**Synaptotagmin-7 (Syt7) in Mus musculus**

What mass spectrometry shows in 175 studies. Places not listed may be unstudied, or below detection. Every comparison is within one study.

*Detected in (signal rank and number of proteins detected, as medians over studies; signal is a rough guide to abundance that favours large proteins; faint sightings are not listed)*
  forearm bone	#530 of 6400 (1 study)
  thalamus	#990 of 8800 (1 study)
  Purkinje cells	#640 of 2600 (1 study)
  prefrontal cortex	#1000 of 5600 (4 studies, 730 to 3500)
  striatum	#1200 of 6100 (6 studies, 900 to 1700)
  frontal cortex	#1200 of 5400 (2 studies, 960 to 1400)
  dentate gyrus	#1200 of 3800 (2 studies, 640 to 1700)
  hippocampus	#1300 of 4400 (39 studies, middle half 1100 to 1500)
  cerebral cortex	#1400 of 4800 (14 studies, middle half 1100 to 2000)
  brain	#1400 of 5200 (42 studies, middle half 1300 to 1800)
  cerebellum	#1600 of 5700 (8 studies, middle half 1400 to 2200)
  cerebrospinal fluid	#1000 of 2200 (1 study)
  olfactory bulb	#1400 of 3600 (3 studies, 1000 to 1500)
  cortex	#1400 of 3400 (4 studies, 430 to 3300)
  hypothalamus	#1900 of 6300 (5 studies, 1200 to 2900)
  forebrain	#2200 of 7600 (1 study)
  cortical neurons	#2100 of 6000 (3 studies, 1900 to 3700)
  corpus callosum	#2000 of 5100 (2 studies, 1200 to 2800)
  brainstem	#2000 of 5000 (2 studies, 2000 to 2100)
  medial prefrontal cortex	#1500 of 2400 (1 study)
  primary neurons	#2900 of 9200 (1 study)
  ventral tegmental area	#1800 of 3200 (1 study)
  motor cortex	#1400 of 2100 (1 study)
  nucleus accumbens	#2300 of 5400 (1 study)
  neural retina	#2500 of 6200 (2 studies, 2400 to 2600)
  pancreatic islets	#2900 of 7200 (4 studies, 2100 to 3500)
  cultured hippocampal neurons	#2500 of 4400 (1 study)
  spinal cord	#2200 of 3300 (3 studies, 2000 to 2400)
  hippocampal neurons	#3400 of 7300 (2 studies, 3000 to 3900)
  MIN6 cells	#4000 of 8300 (1 study)
  retina	#3900 of 7500 (2 studies)
  brain endothelial cells	#4500 of 7200 (1 study)
  pluripotent stem cells	#4700 of 7000 (1 study)

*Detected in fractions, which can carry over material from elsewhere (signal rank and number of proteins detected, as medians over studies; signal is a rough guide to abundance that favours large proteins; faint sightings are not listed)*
  cerebral cortex, synaptoneurosomes	#430 of 8600 (1 study)
  brain, synaptoneurosomes	#520 of 4300 (1 study)
  brain, membranes	#530 of 3900 (3 studies, 500 to 690)
  hippocampus, synaptosomes	#580 of 3900 (4 studies, 540 to 930)
  hippocampus, P2 membrane fraction	#520 of 2900 (1 study)
  forebrain, integral membranes	#440 of 1900 (1 study)
  cerebral cortex, synaptosomes	#800 of 6400 (2 studies, 610 to 1000)
  brain, extracellular vesicles	#420 of 1700 (4 studies, 220 to 660)
  hippocampus, FACS-sorted mossy fiber synaptosomes	#630 of 2400 (1 study)
  synaptosomes	#760 of 3000 (1 study)
  striatum, synaptosomes	#1200 of 7800 (1 study)
  striatum, synaptic membranes	#750 of 2700 (2 studies, 700 to 810)
  striatum synaptosomes, synaptosomes	#740 of 2500 (1 study)
  brain and spinal cord, myelin	#1300 of 4400 (1 study)
  cerebral cortex, cytosol	#2200 of 8200 (1 study)
  hippocampus, cytosol	#2300 of 7800 (1 study)

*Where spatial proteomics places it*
  plasma membrane	E14TG2a cells

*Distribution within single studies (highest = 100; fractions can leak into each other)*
  brain 100, kidney 22, liver 19
  brain 100, liver 11, kidney 9
  brain 100, stomach 11, large intestine 8, lung 6
  dorsal spinal cord 100, sciatic nerve 14, dorsal root ganglion 11

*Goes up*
  4 weeks vs 1 week of age [brain of C57BL/6J mice]: 2.1x (n=9)
  E15.5 vs E14 [neocortex lysate of CD-1 mice]: 2.5x (n=3)

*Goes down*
  wild-type C. rodentium-attached cells (6 dpi) vs uninfected [EpCAM+ colonic epithelial cells sorted from distal colon of C57BL/6 mice]: 1.7x (n=3)
  CRM12 C. rodentium-attached cells (6 dpi) vs uninfected [EpCAM+ colonic epithelial cells sorted from distal colon of C57BL/6 mice]: 1.6x (n=3)
  4F mini-oocytes (day 21) vs in vivo fully grown oocytes [oocyte-like cells (mini-oocytes) induced in culture from mouse embryonic stem cells vs fully grown oocytes collected from ovaries of mice]: 5.5x (n=3)
  8F mini-oocytes (day 21) vs in vivo fully grown oocytes [oocyte-like cells (mini-oocytes) induced in culture from mouse embryonic stem cells vs fully grown oocytes collected from ovaries of mice]: 9.9x (n=3)
  Mfn2 knockout vs control, at 8 weeks [YFP-high sorted Purkinje neurons of mice]: 1.8x (n=3)
  early pachytene vs zygotene spermatocytes [sorted male germ cells from mouse testis]: 2.4x (n=3)

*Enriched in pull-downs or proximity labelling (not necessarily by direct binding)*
  anti-RBM5 mouse antibody pull-down vs no-antibody control, wild type [brain tissue of wild-type and R6/2 Huntington's disease model mice, co-immunoprecipitation]: 4.4x (n=4)
  anti-RBM5 rabbit antibody pull-down vs no-antibody control, wild type [brain tissue of wild-type and R6/2 Huntington's disease model mice, co-immunoprecipitation]: 4.1x (n=4)
  Nb381-DBF (GRID2-targeted) vs MBF-COOH photosensitizer [biotin-labeled proteins enriched from mouse cerebellum after in vivo photo-proximity labeling with labeling reagent 2]: 2.6x (n=2)
  APEX2 labeling vs APEX2-negative control [streptavidin pull-downs from striatum of adult mice with APEX2 expressed in dopaminergic neurons]: quantified only in Str APEX2 (n=4)

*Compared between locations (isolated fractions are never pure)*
  brain capillary fraction vs whole brain lysate [Mus musculus]: 4.4x lower (n=4)
  isolated brain endothelial cells vs full brain tissue [Mus musculus]: 15x lower (n=4)
  dorsal spinal cord vs dorsal root ganglia [Mus musculus]: 9x higher (n=6)
  kidney vs brain [Mus musculus]: 4.7x lower (n=2)
  kidney vs brain [Mus musculus]: 11x lower (n=2)
  liver vs brain [Mus musculus]: 5.2x lower (n=2)
  liver vs brain [Mus musculus]: 9.4x lower (n=2)
  lung vs liver [Mus musculus membranes]: 6.4x lower (n=3)